Human plasma metabolites in long-term vegans versus people on a controlled omnivore diet, day 5

Self-reported vegans of at least six months kept eating their usual diet as outpatients. Omnivores were fed a controlled omnivore diet in an inpatient unit. Plasma from day 5, before antibiotics, compares the two groups.

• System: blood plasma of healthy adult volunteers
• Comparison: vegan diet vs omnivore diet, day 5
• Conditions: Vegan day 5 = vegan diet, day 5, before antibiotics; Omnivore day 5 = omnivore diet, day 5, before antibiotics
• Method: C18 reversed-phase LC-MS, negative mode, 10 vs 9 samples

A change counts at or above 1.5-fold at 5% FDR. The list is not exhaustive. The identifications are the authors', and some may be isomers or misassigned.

Of 66 compounds compared, 2 were higher and 4 lower in “Vegan day 5” than in “Omnivore day 5”.

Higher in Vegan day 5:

| name | factor | same direction in |
| --- | --- | --- |
| Eicosanedioic acid | 2.3× | 9/10 |
| 9,10-DiHOME | 1.6× | 9/10 |

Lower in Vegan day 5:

| compound | factor | same direction in |
| --- | --- | --- |
| 17-Methyloctadecanoic acid | 1.8× | 9/10 |
| Phytanic acid | 1.6× | 10/10 |
| Margaric acid | 1.6× | 10/10 |
| Pentadecanoic acid | 1.5× | 10/10 |

Phytanic acid, margaric (C17:0) and pentadecanoic (C15:0) acids, and the branched 17-methyloctadecanoic acid are all lower in vegans. These fatty acids come largely from dairy and ruminant meat. The vegans chose their own food and lived at home, while the omnivores ate set menus as inpatients, so the two groups differ in more than diet alone.